# Polar metabolites in mouse 3T3-L1 adipocytes at day 8 of MDI differentiation versus undifferentiated preadipocytes

Mouse 3T3-L1 preadipocytes were induced to become adipocytes with an MDI cocktail of IBMX, dexamethasone and insulin. Eight days after induction, by which point many cells have become lipid-filled adipocytes, water-soluble metabolites were compared with those of uninduced cells. The measurements used capillary electrophoresis mass spectrometry in positive ion mode. The work centres on JMJD1A, a histone H3K9 demethylase that it proposes is activated by glucose-derived α-ketoglutarate to turn on adipogenic genes.

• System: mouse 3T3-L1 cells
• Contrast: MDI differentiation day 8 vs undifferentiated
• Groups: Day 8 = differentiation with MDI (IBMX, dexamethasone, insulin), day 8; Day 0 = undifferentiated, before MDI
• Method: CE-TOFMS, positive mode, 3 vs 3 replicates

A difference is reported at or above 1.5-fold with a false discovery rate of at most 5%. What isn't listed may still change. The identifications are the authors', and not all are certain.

Of 67 compounds tested, 5 were higher and 42 lower in “Day 8” than in “Day 0”.

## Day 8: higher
• Argininosuccinic acid | 5.2-fold, 3/3 agree
• Nicotinamide | 2.9-fold, 3/3 agree
• beta-Alanine | 2.1-fold, 3/3 agree
• Citrulline | 1.6-fold, 3/3 agree
• gamma-Butyrobetaine | 1.6-fold, 3/3 agree

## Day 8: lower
• Ornithine | 40-fold, 3/3 agree
• Serine | 15-fold, 3/3 agree
• Isoleucine | 13-fold, 3/3 agree
• Leucine | 12-fold, 3/3 agree
• Valine | 6.5-fold, 3/3 agree
• Proline | 6.4-fold, 3/3 agree
• 5-Hydroxyindoleacetic acid | 6.3-fold, 3/3 agree
• Thymidine | 5.2-fold, 3/3 agree
• Aspartic acid | 4.9-fold, 3/3 agree
• Glutamic acid | 4.7-fold, 3/3 agree
• Phosphorylcholine | 4.3-fold, 3/3 agree
• Putrescine | 4.1-fold, 3/3 agree
• Ophthalmic acid | 4.1-fold, 3/3 agree
• Gly-Gly | 3.8-fold, 3/3 agree
• Tyramine | 3.7-fold, 3/3 agree
• Glutathione disulfide | 3.3-fold, 3/3 agree
• Alanine | 3.2-fold, 3/3 agree
• Choline | 3.1-fold, 3/3 agree
• 5-Aminopentanoic acid | 3-fold, 3/3 agree
• Glycine | 3-fold, 3/3 agree
• 2-Aminoadipic acid | 2.9-fold, 3/3 agree
• Threonine | 2.9-fold, 3/3 agree
• GABA | 2.9-fold, 3/3 agree
• S-Lactoylglutathione | 2.7-fold, 3/3 agree
• Hydroxyproline | 2.5-fold, 3/3 agree
• Glycerophosphocholine | 2.4-fold, 3/3 agree
• Thiamine | 2.4-fold, 3/3 agree
• Hypotaurine | 2.4-fold, 3/3 agree
• Deoxycytidine | 2.3-fold, 2/2 agree
• Methionine | 2.2-fold, 3/3 agree
• Methionine sulfoxide | 2-fold, 3/3 agree
• Tyrosine | 1.8-fold, 3/3 agree
• N6,N6,N6-Trimethyllysine | 1.8-fold, 3/3 agree
• Cytidine | 1.7-fold, 3/3 agree
• Tryptophan | 1.6-fold, 3/3 agree
• Arginine | 1.6-fold, 3/3 agree
• S-Adenosylmethionine | 1.6-fold, 3/3 agree
• Carnosine | 1.6-fold, 3/3 agree
• Phenylalanine | 1.5-fold, 3/3 agree

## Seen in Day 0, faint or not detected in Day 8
• N-Acetylglucosamine | 3/3 replicates
• Indole-3-ethanol | 3/3 replicates
• Glu-Glu | 3/3 replicates

Most amino acids measured are lower in the mature adipocytes. The branched-chain amino acids isoleucine, leucine and valine drop many-fold, in line with their use as carbon sources for lipid synthesis in adipocytes. Ornithine falls about 40-fold while argininosuccinate and citrulline rise. Values are per cell in cells that grow large during differentiation.